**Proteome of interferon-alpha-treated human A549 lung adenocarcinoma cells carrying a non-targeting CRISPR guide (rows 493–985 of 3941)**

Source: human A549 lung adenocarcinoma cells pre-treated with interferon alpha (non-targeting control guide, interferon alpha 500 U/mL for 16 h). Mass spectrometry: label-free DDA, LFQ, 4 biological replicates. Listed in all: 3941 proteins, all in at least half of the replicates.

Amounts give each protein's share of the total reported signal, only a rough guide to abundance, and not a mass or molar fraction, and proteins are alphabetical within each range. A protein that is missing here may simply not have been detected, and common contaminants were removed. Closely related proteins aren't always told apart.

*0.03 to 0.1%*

| gene name | name |
| --- | --- |
| AARS1 | Alanine--tRNA ligase, cytoplasmic |
| AIMP2 | Aminoacyl tRNA synthase complex-interacting multifunctional protein 2 |
| AKAP12 | A-kinase anchor protein 12 |
| ARPC1B | Actin-related protein 2/3 complex subunit 1B |
| ASPH | Aspartyl/asparaginyl beta-hydroxylase |
| ATP2A2 | Sarcoplasmic/endoplasmic reticulum calcium ATPase 2 |
| BAIAP2L1 | BAR/IMD domain-containing adapter protein 2-like 1 |
| BCAP31 | B-cell receptor-associated protein 31 |
| BLVRA | Biliverdin reductase A |
| CA12 | Carbonic anhydrase 12 |
| CALU | Calumenin |
| CAND1 | Cullin-associated NEDD8-dissociated protein 1 |
| CAST | Calpastatin |
| CDC27 | Cell division cycle protein 27 homolog |
| CLTA | Clathrin light chain A |
| COTL1 | Coactosin-like protein |
| CTDP1 | RNA polymerase II subunit A C-terminal domain phosphatase |
| CYC1 | Cytochrome c1, heme protein, mitochondrial |
| EBP | 3-beta-hydroxysteroid-Delta(8),Delta(7)-isomerase |
| EEF1B2 | Elongation factor 1-beta |
| EFTUD2 | 116 kDa U5 small nuclear ribonucleoprotein component |
| EIF1AX/EIF1AY | Eukaryotic translation initiation factor 1A, X-chromosomal |
| EIF2AK2 | Interferon-induced, double-stranded RNA-activated protein kinase |
| EIF3B | Eukaryotic translation initiation factor 3 subunit B |
| EIF3E | Eukaryotic translation initiation factor 3 subunit E |
| EIF3K | Eukaryotic translation initiation factor 3 subunit K |
| EIF4G1 | Eukaryotic translation initiation factor 4 gamma 1 |
| ELOC | Elongin-C |
| ERO1A | ERO1-like protein alpha |
| FEN1 | Flap endonuclease 1 |
| GARS1 | Glycine--tRNA ligase |
| GLO1 | Lactoylglutathione lyase |
| GLS | Glutaminase kidney isoform, mitochondrial |
| GMPS | GMP synthase [glutamine-hydrolyzing] |
| GRHPR | Glyoxylate reductase/hydroxypyruvate reductase |
| HLA-A | HLA class I histocompatibility antigen, A alpha chain |
| IGF2BP1 | Insulin-like growth factor 2 mRNA-binding protein 1 |
| ILF2 | Interleukin enhancer-binding factor 2 |
| KARS1 | Lysine--tRNA ligase |
| LAP3 | Cytosol aminopeptidase |
| MAP4 | Microtubule-associated protein 4 |
| MCM2 | DNA replication licensing factor MCM2 |
| MRPL38 | Large ribosomal subunit protein mL38 |
| NARS1 | Asparagine--tRNA ligase, cytoplasmic |
| NASP | Nuclear autoantigenic sperm protein |
| NDUFAB1 | Acyl carrier protein, mitochondrial |
| NPEPPS | Puromycin-sensitive aminopeptidase |
| OAS3 | 2'-5'-oligoadenylate synthase 3 |
| OTUB1 | Ubiquitin thioesterase OTUB1 |
| PDLIM1 | PDZ and LIM domain protein 1 |
| POR | NADPH--cytochrome P450 reductase |
| PPIF | Peptidyl-prolyl cis-trans isomerase F, mitochondrial |
| PPP1CA | Serine/threonine-protein phosphatase PP1-alpha catalytic subunit |
| PSMB2 | Proteasome subunit beta type-2 |
| PSMB6 | Proteasome subunit beta type-6 |
| PSMB7 | Proteasome subunit beta type-7 |
| PSMC1 | 26S proteasome regulatory subunit 4 |
| PSMC5 | 26S proteasome regulatory subunit 8 |
| PSMD7 | 26S proteasome non-ATPase regulatory subunit 7 |
| PYGB | Glycogen phosphorylase, brain form |
| RAB5C | Ras-related protein Rab-5C |
| RAC1/RAC3/RAC2 | Ras-related C3 botulinum toxin substrate 1 |
| RBBP4 | Histone-binding protein RBBP4 |
| RBM14 | RNA-binding protein 14 |
| RDX | Radixin |
| RPL36AL | Ribosomal protein eL42-like |
| RPS24 | Small ribosomal subunit protein eS24 |
| SEC16A | Protein transport protein Sec16A |
| SEPTIN9 | Septin-9 |
| SERPINB1 | Leukocyte elastase inhibitor |
| SFXN1 | Sideroflexin-1 |
| SLC25A6 | ADP/ATP translocase 3 |
| SLC7A11 | Cystine/glutamate transporter |
| SMAP | Small acidic protein |
| SND1 | Staphylococcal nuclease domain-containing protein 1 |
| SNRPD1 | Small nuclear ribonucleoprotein Sm D1 |
| SPECC1 | Cytospin-B |
| SSRP1 | FACT complex subunit SSRP1 |
| STRAP | Serine-threonine kinase receptor-associated protein |
| TARS1 | Threonine--tRNA ligase 1, cytoplasmic |
| TMOD3 | Tropomodulin-3 |
| TMPO | Lamina-associated polypeptide 2, isoform alpha |
| TRAP1 | Heat shock protein 75 kDa, mitochondrial |
| TXNDC17 | Thioredoxin domain-containing protein 17 |
| UBA3 | NEDD8-activating enzyme E1 catalytic subunit |
| WDR1 | WD repeat-containing protein 1 |
| WDR11 | WD repeat-containing protein 11 |
| YBX3 | Y-box-binding protein 3 |

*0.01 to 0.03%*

| gene name | protein |
| --- | --- |
| ABCE1 | ATP-binding cassette sub-family E member 1 |
| ACADVL | Very long-chain specific acyl-CoA dehydrogenase, mitochondrial |
| ACAT1 | Acetyl-CoA acetyltransferase, mitochondrial |
| ACO2 | Aconitate hydratase, mitochondrial |
| ACOT2 | Acyl-coenzyme A thioesterase 2, mitochondrial |
| ACP1 | Low molecular weight phosphotyrosine protein phosphatase |
| ACTR1A | Alpha-centractin |
| ACTR2 | Actin-related protein 2 |
| ACTR3 | Actin-related protein 3 |
| ADAR | Double-stranded RNA-specific adenosine deaminase |
| ADH5 | Alcohol dehydrogenase class-3 |
| ADSS2 | Adenylosuccinate synthetase isozyme 2 |
| AGFG1 | Arf-GAP domain and FG repeat-containing protein 1 |
| AGK | Acylglycerol kinase, mitochondrial |
| AHNAK2 | Protein AHNAK2 |
| AIFM1 | Apoptosis-inducing factor 1, mitochondrial |
| AIMP1 | Aminoacyl tRNA synthase complex-interacting multifunctional protein 1 |
| AK2 | Adenylate kinase 2, mitochondrial |
| AK4 | Adenylate kinase 4, mitochondrial |
| ALDH2 | Aldehyde dehydrogenase, mitochondrial |
| ALDH3A2 | Aldehyde dehydrogenase family 3 member A2 |
| ALDH7A1 | Alpha-aminoadipic semialdehyde dehydrogenase |
| ANXA7 | Annexin A7 |
| AP2B1 | AP-2 complex subunit beta |
| APMAP | Adipocyte plasma membrane-associated protein |
| APRT | Adenine phosphoribosyltransferase |
| ARCN1 | Coatomer subunit delta |
| ARL6IP5 | PRA1 family protein 3 |
| ARPC2 | Actin-related protein 2/3 complex subunit 2 |
| ARPC3 | Actin-related protein 2/3 complex subunit 3 |
| ARPP19 | cAMP-regulated phosphoprotein 19 |
| ATAD3A/ATAD3B | ATPase family AAA domain-containing protein 3A |
| ATL3 | Atlastin-3 |
| ATP1A1 | Sodium/potassium-transporting ATPase subunit alpha-1 |
| ATP5MG | ATP synthase F(0) complex subunit g, mitochondrial |
| ATP5PB | ATP synthase peripheral stalk subunit b, mitochondrial |
| ATP5PO | ATP synthase peripheral stalk subunit OSCP, mitochondrial |
| ATP6V1A | V-type proton ATPase catalytic subunit A |
| ATXN2L | Ataxin-2-like protein |
| BCCIP | BRCA2 and CDKN1A-interacting protein |
| BCLAF1 | Bcl-2-associated transcription factor 1 |
| BIN1 | Myc box-dependent-interacting protein 1 |
| BRIX1 | Ribosome biogenesis protein BRX1 homolog |
| BUB3 | Mitotic checkpoint protein BUB3 |
| BZW1 | eIF5-mimic protein 2 |
| CAD | Multifunctional protein CAD |
| CALD1 | Caldesmon |
| CAPN1 | Calpain-1 catalytic subunit |
| CAPN2 | Calpain-2 catalytic subunit |
| CAPRIN1 | Caprin-1 |
| CAPZA1 | F-actin-capping protein subunit alpha-1 |
| CAPZA2 | F-actin-capping protein subunit alpha-2 |
| CAPZB | F-actin-capping protein subunit beta |
| CARHSP1 | Calcium-regulated heat-stable protein 1 |
| CAV1 | Caveolin-1 |
| CAVIN1 | Caveolae-associated protein 1 |
| CBR3 | Carbonyl reductase [NADPH] 3 |
| CCAR2 | Cell cycle and apoptosis regulator protein 2 |
| CCDC47 | PAT complex subunit CCDC47 |
| CDC37 | Hsp90 co-chaperone Cdc37 |
| CDK1 | Cyclin-dependent kinase 1 |
| CDV3 | Protein CDV3 homolog |
| CERS2 | Ceramide synthase 2 |
| CHMP4A | Charged multivesicular body protein 4a |
| CHMP4B | Charged multivesicular body protein 4b |
| CKAP4 | Cytoskeleton-associated protein 4 |
| CLIC4 | Chloride intracellular channel protein 4 |
| CLPTM1 | Putative lipid scramblase CLPTM1 |
| CNDP2 | Cytosolic non-specific dipeptidase |
| CNP | 2',3'-cyclic-nucleotide 3'-phosphodiesterase |
| CNPY2 | Protein canopy homolog 2 |
| COA3 | Cytochrome c oxidase assembly factor 3 homolog, mitochondrial |
| COPA | Coatomer subunit alpha |
| COPB1 | Coatomer subunit beta |
| COPB2 | Coatomer subunit beta' |
| COPE | Coatomer subunit epsilon |
| COPS3 | COP9 signalosome complex subunit 3 |
| COX5A | Cytochrome c oxidase subunit 5A, mitochondrial |
| COX5B | Cytochrome c oxidase subunit 5B, mitochondrial |
| COX6A1 | Cytochrome c oxidase subunit 6A1, mitochondrial |
| COX6B1 | Cytochrome c oxidase subunit 6B1 |
| CSDE1 | Cold shock domain-containing protein E1 |
| CSNK2A1/CSNK2A3 | Casein kinase II subunit alpha |
| CSNK2B | Casein kinase II subunit beta |
| CTNNA1 | Catenin alpha-1 |
| CTNND1 | Catenin delta-1 |
| CTPS1 | CTP synthase 1 |
| CYP4F11 | Cytochrome P450 4F11 |
| DAZAP1 | DAZ-associated protein 1 |
| DCTN1 | Dynactin subunit 1 |
| DCTPP1 | dCTP pyrophosphatase 1 |
| DDB1 | DNA damage-binding protein 1 |
| DDOST | Dolichyl-diphosphooligosaccharide--protein glycosyltransferase 48 kDa subunit |
| DDX17 | Probable ATP-dependent RNA helicase DDX17 |
| DDX42 | ATP-dependent RNA helicase DDX42 |
| DHRS7 | Dehydrogenase/reductase SDR family member 7 |
| DHX15 | ATP-dependent RNA helicase DHX15 |
| DLD | Dihydrolipoyl dehydrogenase, mitochondrial |
| DLST | Dihydrolipoyllysine-residue succinyltransferase component of 2-oxoglutarate dehydrogenase complex, mitochondrial |
| DNAJA2 | DnaJ homolog subfamily A member 2 |
| DNAJB1 | DnaJ homolog subfamily B member 1 |
| DPP3 | Dipeptidyl peptidase 3 |
| DPY30 | Protein dpy-30 homolog |
| DTYMK | Thymidylate kinase |
| DYNC1I2 | Cytoplasmic dynein 1 intermediate chain 2 |
| DYNC1LI1 | Cytoplasmic dynein 1 light intermediate chain 1 |
| ECHS1 | Enoyl-CoA hydratase, mitochondrial |
| EEF1E1 | Eukaryotic translation elongation factor 1 epsilon-1 |
| EFHD2 | EF-hand domain-containing protein D2 |
| EHD1 | EH domain-containing protein 1 |
| EIF2S1 | Eukaryotic translation initiation factor 2 subunit 1 |
| EIF2S2 | Eukaryotic translation initiation factor 2 subunit 2 |
| EIF3G | Eukaryotic translation initiation factor 3 subunit G |
| EIF3H | Eukaryotic translation initiation factor 3 subunit H |
| EIF3I | Eukaryotic translation initiation factor 3 subunit I |
| EIF3J | Eukaryotic translation initiation factor 3 subunit J |
| EIF3L | Eukaryotic translation initiation factor 3 subunit L |
| EIF4E | Eukaryotic translation initiation factor 4E |
| EIF4H | Eukaryotic translation initiation factor 4H |
| EIF5 | Eukaryotic translation initiation factor 5 |
| EIF5B | Eukaryotic translation initiation factor 5B |
| ELAVL1 | ELAV-like protein 1 |
| ENAH | Protein enabled homolog |
| ENO2 | Gamma-enolase |
| EPRS1 | Bifunctional glutamate/proline--tRNA ligase |
| ERGIC1 | Endoplasmic reticulum-Golgi intermediate compartment protein 1 |
| ERH | Enhancer of rudimentary homolog |
| ESD | S-formylglutathione hydrolase |
| ETFB | Electron transfer flavoprotein subunit beta |
| EWSR1 | RNA-binding protein EWS |
| FADS1 | Acyl-CoA (8-3)-desaturase |
| FADS2 | Acyl-CoA 6-desaturase |
| FAF2 | FAS-associated factor 2 |
| FARSA | Phenylalanine--tRNA ligase alpha subunit |
| FARSB | Phenylalanine--tRNA ligase beta subunit |
| FDPS | Farnesyl pyrophosphate synthase |
| FH | Fumarate hydratase, mitochondrial |
| FMC1/LUC7L2 | Protein FMC1 homolog |
| FSCN1 | Fascin |
| FTL | Ferritin light chain |
| GART | Trifunctional purine biosynthetic protein adenosine-3 |
| GCLM | Glutamate--cysteine ligase regulatory subunit |
| GCN1 | Stalled ribosome sensor GCN1 |
| GLG1 | Golgi apparatus protein 1 |
| GLOD4 | Glyoxalase domain-containing protein 4 |
| GLRX | Glutaredoxin-1 |
| GOLGA3 | Golgin subfamily A member 3 |
| GORASP2 | Golgi reassembly-stacking protein 2 |
| GOT1 | Aspartate aminotransferase, cytoplasmic |
| GRPEL1 | GrpE protein homolog 1, mitochondrial |
| GRSF1 | G-rich sequence factor 1 |
| GSTK1 | Glutathione S-transferase kappa 1 |
| H1-10 | Histone H1.10 |
| H1-5 | Histone H1.5 |
| HAT1 | Histone acetyltransferase type B catalytic subunit |
| HDLBP | Vigilin |
| HEXIM1 | Protein HEXIM1 |
| HKDC1 | Hexokinase HKDC1 |
| HMGB3 | High mobility group protein B3 |
| HMGN1 | Non-histone chromosomal protein HMG-14 |
| HMOX1 | Heme oxygenase 1 |
| HNRNPH3 | Heterogeneous nuclear ribonucleoprotein H3 |
| HNRNPR | Heterogeneous nuclear ribonucleoprotein R |
| HNRNPUL1 | Heterogeneous nuclear ribonucleoprotein U-like protein 1 |
| HNRNPUL2 | Heterogeneous nuclear ribonucleoprotein U-like protein 2 |
| HP1BP3 | Heterochromatin protein 1-binding protein 3 |
| HPRT1 | Hypoxanthine-guanine phosphoribosyltransferase |
| HSD17B10 | 3-hydroxyacyl-CoA dehydrogenase type-2 |
| HSPA2 | Heat shock-related 70 kDa protein 2 |
| HSPBP1 | Hsp70-binding protein 1 |
| HTATSF1 | 17S U2 SnRNP complex component HTATSF1 |
| HYPK | Huntingtin-interacting protein K |
| IARS1 | Isoleucine--tRNA ligase, cytoplasmic |
| IARS2 | Isoleucine--tRNA ligase, mitochondrial |
| IDH3B | Isocitrate dehydrogenase [NAD] subunit beta, mitochondrial |
| INF2 | Inverted formin-2 |
| IPO5 | Importin-5 |
| IQGAP1 | Ras GTPase-activating-like protein IQGAP1 |
| ITPA | Inosine triphosphate pyrophosphatase |
| JUP | Junction plakoglobin |
| KPNA4 | Importin subunit alpha-3 |
| KTN1 | Kinectin |
| LACTB2 | Endoribonuclease LACTB2 |
| LARP1 | La-related protein 1 |
| LGALS3 | Galectin-3 |
| LMAN1 | Protein ERGIC-53 |
| LMNB1 | Lamin-B1 |
| LPP | Lipoma-preferred partner |
| LSM12 | Protein LSM12 |
| LSM14A | Protein LSM14 homolog A |
| LTA4H | Leukotriene A-4 hydrolase |
| MANF | Mesencephalic astrocyte-derived neurotrophic factor |
| MAP2K1 | Dual specificity mitogen-activated protein kinase kinase 1 |
| MAP7 | Ensconsin |
| MAPRE1 | Microtubule-associated protein RP/EB family member 1 |
| MARK3 | MAP/microtubule affinity-regulating kinase 3 |
| MARS1 | Methionine--tRNA ligase, cytoplasmic |
| MCM3 | DNA replication licensing factor MCM3 |
| MCM4 | DNA replication licensing factor MCM4 |
| MCM5 | DNA replication licensing factor MCM5 |
| ME1 | NADP-dependent malic enzyme |
| MESD | LRP chaperone MESD |
| METAP2 | Methionine aminopeptidase 2 |
| MFF | Mitochondrial fission factor |
| MGST1 | Microsomal glutathione S-transferase 1 |
| MGST3 | Glutathione S-transferase 3, mitochondrial |
| MID1 | E3 ubiquitin-protein ligase Midline-1 |
| MISP | Mitotic interactor and substrate of PLK1 |
| MPST | 3-mercaptopyruvate sulfurtransferase |
| MRPL12 | Large ribosomal subunit protein bL12m |
| MRTO4 | mRNA turnover protein 4 homolog |
| MTCL1 | Microtubule cross-linking factor 1 |
| MTHFD2 | Bifunctional methylenetetrahydrofolate dehydrogenase/cyclohydrolase, mitochondrial |
| MTPN | Myotrophin |
| MTUS1 | Microtubule-associated tumor suppressor 1 |
| MTX2 | Metaxin-2 |
| MVP | Major vault protein |
| MX1 | Interferon-induced GTP-binding protein Mx1 |
| MYH10 | Myosin-10 |
| MYL12A/MYL12B/MYL9 | Myosin regulatory light chain 12A |
| MYO1B | Unconventional myosin-Ib |
| MYO1C | Unconventional myosin-Ic |
| MYOF | Myoferlin |
| NAA50 | N-alpha-acetyltransferase 50 |
| NANS | N-acetylneuraminate-9-phosphate synthase |
| NAP1L4 | Nucleosome assembly protein 1-like 4 |
| NDRG1 | Protein NDRG1 |
| NDUFA10 | NADH dehydrogenase [ubiquinone] 1 alpha subcomplex subunit 10, mitochondrial |
| NDUFA2 | NADH dehydrogenase [ubiquinone] 1 alpha subcomplex subunit 2 |
| NDUFA5 | NADH dehydrogenase [ubiquinone] 1 alpha subcomplex subunit 5 |
| NDUFA8 | NADH dehydrogenase [ubiquinone] 1 alpha subcomplex subunit 8 |
| NDUFA9 | NADH dehydrogenase [ubiquinone] 1 alpha subcomplex subunit 9, mitochondrial |
| NDUFS2 | NADH dehydrogenase [ubiquinone] iron-sulfur protein 2, mitochondrial |
| NDUFS7 | NADH dehydrogenase [ubiquinone] iron-sulfur protein 7, mitochondrial |
| NDUFV1 | NADH dehydrogenase [ubiquinone] flavoprotein 1, mitochondrial |
| NEDD8 | Ubiquitin-like protein NEDD8 |
| NIFK | MKI67 FHA domain-interacting nucleolar phosphoprotein |
| NMT1 | Glycylpeptide N-tetradecanoyltransferase 1 |
| NNMT | Nicotinamide N-methyltransferase |
| NOP56 | Nucleolar protein 56 |
| NSFL1C | NSFL1 cofactor p47 |
| NUBP2 | Cytosolic Fe-S cluster assembly factor NUBP2 |
| NUCB1 | Nucleobindin-1 |
| NUDT21 | Cleavage and polyadenylation specificity factor subunit 5 |
| NUDT5 | ADP-sugar pyrophosphatase |
| NUFIP2 | FMR1-interacting protein NUFIP2 |
| NUMA1 | Nuclear mitotic apparatus protein 1 |
| NUTF2 | Nuclear transport factor 2 |
| PAFAH1B3 | Platelet-activating factor acetylhydrolase IB subunit alpha1 |
| PARP1 | Poly [ADP-ribose] polymerase 1 |
| PCMT1 | Protein-L-isoaspartate(D-aspartate) O-methyltransferase |
| PCNP | PEST proteolytic signal-containing nuclear protein |
| PDCD6 | Programmed cell death protein 6 |
| PDCD6IP | Programmed cell death 6-interacting protein |
| PDHA1 | Pyruvate dehydrogenase E1 component subunit alpha, somatic form, mitochondrial |
| PECR | Peroxisomal trans-2-enoyl-CoA reductase |
| PFAS | Phosphoribosylformylglycinamidine synthase |
| PGRMC1 | Membrane-associated progesterone receptor component 1 |
| PITRM1 | Presequence protease, mitochondrial |
| PNP | Purine nucleoside phosphorylase |
| PNPT1 | Polyribonucleotide nucleotidyltransferase 1, mitochondrial |
| POLA1 | DNA polymerase alpha catalytic subunit |
| PPM1G | Protein phosphatase 1G |
| PPP1R9A | Neurabin-1 |
| PPP5C | Serine/threonine-protein phosphatase 5 |
| PRKCSH | Glucosidase 2 subunit beta |
| PRKDC | DNA-dependent protein kinase catalytic subunit |
| PRPF19 | Pre-mRNA-processing factor 19 |
| PRPF8 | Pre-mRNA-processing-splicing factor 8 |
| PRPS2 | Ribose-phosphate pyrophosphokinase 2 |
| PSMA2 | Proteasome subunit alpha type-2 |
| PSMB3 | Proteasome subunit beta type-3 |
| PSMB4 | Proteasome subunit beta type-4 |
| PSMC2 | 26S proteasome regulatory subunit 7 |
| PSMC3 | 26S proteasome regulatory subunit 6A |
| PSMC6 | 26S proteasome regulatory subunit 10B |
| PSMD1 | 26S proteasome non-ATPase regulatory subunit 1 |
| PSMD13 | 26S proteasome non-ATPase regulatory subunit 13 |
| PSMD14 | 26S proteasome non-ATPase regulatory subunit 14 |
| PSMD3 | 26S proteasome non-ATPase regulatory subunit 3 |
| PSMD6 | 26S proteasome non-ATPase regulatory subunit 6 |
| PSMD8 | 26S proteasome non-ATPase regulatory subunit 8 |
| PSPH | Phosphoserine phosphatase |
| PTGES2 | Prostaglandin E synthase 2 |
| PUF60 | Poly(U)-binding-splicing factor PUF60 |
| QARS1 | Glutamine--tRNA ligase |
| RAB14 | Ras-related protein Rab-14 |
| RAB6A | Ras-related protein Rab-6A |
| RAD23B | UV excision repair protein RAD23 homolog B |
| RALY | RNA-binding protein Raly |
| RANGAP1 | Ran GTPase-activating protein 1 |
| RAP1B/RAP1BL/RAP1A | Ras-related protein Rap-1b |
| RARS1 | Arginine--tRNA ligase, cytoplasmic |
| RBM8A | RNA-binding protein 8A |
| RCC1 | Regulator of chromosome condensation |
| RCN1 | Reticulocalbin-1 |
| REEP5 | Receptor expression-enhancing protein 5 |
| RNH1 | Ribonuclease inhibitor |
| RNPEP | Aminopeptidase B |
| RPA1 | Replication protein A 70 kDa DNA-binding subunit |
| RPL26L1 | Ribosomal protein uL24-like |
| RPL30 | Large ribosomal subunit protein eL30 |
| RPL36 | Large ribosomal subunit protein eL36 |
| RPL37A | Large ribosomal subunit protein eL43 |
| RPL38 | Large ribosomal subunit protein eL38 |
| RPL9 | Large ribosomal subunit protein uL6 |
| RRBP1 | Ribosome-binding protein 1 |
| RRM1 | Ribonucleoside-diphosphate reductase large subunit |
| RSL1D1 | Ribosomal L1 domain-containing protein 1 |
| RSU1 | Ras suppressor protein 1 |
| RTN3 | Reticulon-3 |
| RTN4RL2 | Reticulon-4 receptor-like 2 |
| RTRAF | RNA transcription, translation and transport factor protein |
| RUVBL2 | RuvB-like 2 |
| S100P | Protein S100-P |
| SAE1 | SUMO-activating enzyme subunit 1 |
| SAFB | Scaffold attachment factor B1 |
| SCARB2 | Lysosome membrane protein 2 |
| SCO1 | Protein SCO1 homolog, mitochondrial |
| SDHA | Succinate dehydrogenase [ubiquinone] flavoprotein subunit, mitochondrial |
| SEC31A | Protein transport protein Sec31A |
| SEC61B | Protein transport protein Sec61 subunit beta |
| SEPTIN2 | Septin-2 |
| SEPTIN7 | Septin-7 |
| SERPINH1 | Serpin H1 |
| SF1 | Splicing factor 1 |
| SF3A2 | Splicing factor 3A subunit 2 |
| SF3B2 | Splicing factor 3B subunit 2 |
| SF3B3 | Splicing factor 3B subunit 3 |
| SF3B6 | Splicing factor 3B subunit 6 |
| SH3BGRL | Adapter SH3BGRL |
| SKP1 | S-phase kinase-associated protein 1 |
| SMARCA5 | SWI/SNF-related matrix-associated actin-dependent regulator of chromatin subfamily A member 5 |
| SMC4 | Structural maintenance of chromosomes protein 4 |
| SNRNP70 | U1 small nuclear ribonucleoprotein 70 kDa |
| SNRPB2 | U2 small nuclear ribonucleoprotein B'' |
| SNU13 | NHP2-like protein 1 |
| SNX12 | Sorting nexin-12 |
| SNX3 | Sorting nexin-3 |
| SOD2 | Superoxide dismutase [Mn], mitochondrial |
| SORD | Sorbitol dehydrogenase |
| SPAG9 | C-Jun-amino-terminal kinase-interacting protein 4 |
| SPATS2L | SPATS2-like protein |
| SPTLC1 | Serine palmitoyltransferase 1 |
| SRP14 | Signal recognition particle 14 kDa protein |
| SRP72 | Signal recognition particle subunit SRP72 |
| SRP9 | Signal recognition particle 9 kDa protein |
| SRRM2 | Serine/arginine repetitive matrix protein 2 |
| SRSF5 | Serine/arginine-rich splicing factor 5 |
| SSBP1 | Single-stranded DNA-binding protein, mitochondrial |
| STOML2 | Stomatin-like protein 2, mitochondrial |
| STX4 | Syntaxin-4 |
| SUB1 | Activated RNA polymerase II transcriptional coactivator p15 |
| SUCLG1 | Succinate--CoA ligase [ADP/GDP-forming] subunit alpha, mitochondrial |
| SUMO1 | Small ubiquitin-related modifier 1 |
| SUPT16H | FACT complex subunit SPT16 |
| TACO1 | Translational activator of cytochrome c oxidase 1 |
| TARDBP | TAR DNA-binding protein 43 |
| TBCA | Tubulin-specific chaperone A |
| TCEA1 | Transcription elongation factor A protein 1 |
| TFG | Protein TFG |
| TFRC | Transferrin receptor protein 1 |
| THRAP3 | Thyroid hormone receptor-associated protein 3 |
| TIMM10 | Mitochondrial import inner membrane translocase subunit Tim10 |
| TIMM50 | Mitochondrial import inner membrane translocase subunit TIM50 |
| TJP1 | Tight junction protein 1 |
| TMCO1 | Calcium load-activated calcium channel |
| TMED10 | Transmembrane emp24 domain-containing protein 10 |
| TMEM205 | Transmembrane protein 205 |
| TNPO1 | Transportin-1 |
| TOMM40 | Mitochondrial import receptor subunit TOM40 homolog |
| TOMM70 | Mitochondrial import receptor subunit TOM70 |
| TOP1 | DNA topoisomerase 1 |
| TOP2A | DNA topoisomerase 2-alpha |
| TPD52 | Tumor protein D52 |
| TPM2 | Tropomyosin beta chain |
| TPR | Nucleoprotein TPR |
| TRA2B | Transformer-2 protein homolog beta |
| TRIM25 | E3 ubiquitin/ISG15 ligase TRIM25 |
| TRIR | Telomerase RNA component interacting RNase |
| TRMT112 | Multifunctional methyltransferase subunit TRM112-like protein |
| TSN | Translin |
| TST | Thiosulfate sulfurtransferase |
| TUBB4A | Tubulin beta-4A chain |
| TXNL1 | Thioredoxin-like protein 1 |
| U2AF1 | Splicing factor U2AF 35 kDa subunit |
| UBA2 | SUMO-activating enzyme subunit 2 |
| UBE2L6 | Ubiquitin/ISG15-conjugating enzyme E2 L6 |
| UBE2M | NEDD8-conjugating enzyme Ubc12 |
| UBQLN1 | Ubiquilin-1 |
| UFM1 | Ubiquitin-fold modifier 1 |
| UGP2 | UTP--glucose-1-phosphate uridylyltransferase |
| UQCR10 | Cytochrome b-c1 complex subunit 9 |
| UQCRFS1/UQCRFS1P1 | Cytochrome b-c1 complex subunit Rieske, mitochondrial |
| USP5 | Ubiquitin carboxyl-terminal hydrolase 5 |
| VARS1 | Valine--tRNA ligase |
| VBP1 | Prefoldin subunit 3 |
| VPS29 | Vacuolar protein sorting-associated protein 29 |
| WBP11 | WW domain-binding protein 11 |
| WDR43 | WD repeat-containing protein 43 |
| XPO1 | Exportin-1 |
| XRN2 | 5'-3' exoribonuclease 2 |
| YARS1 | Tyrosine--tRNA ligase, cytoplasmic |
| YWHAH | 14-3-3 protein eta |
| ZNF207 | BUB3-interacting and GLEBS motif-containing protein ZNF207 |